Oryza sativa LOC_Os03g44620 DnaJ protein, putative

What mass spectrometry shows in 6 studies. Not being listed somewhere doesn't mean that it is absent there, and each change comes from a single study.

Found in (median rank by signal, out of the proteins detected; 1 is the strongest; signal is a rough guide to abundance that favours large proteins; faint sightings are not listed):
- seed: #1200 of 6000 (1 study)
- leaf: #1700 of 6800 (4 studies, 1200 to 3300)
- leaf (Oryza sativa with Magnaporthe oryzae): #1200 of 2300 (1 study)
- shoot: #1800 of 4300 (1 study)
- seedling: #1900 of 4200 (1 study)
- shoot (Oryza sativa with Rhizoctonia solani): #2200 of 4300 (1 study)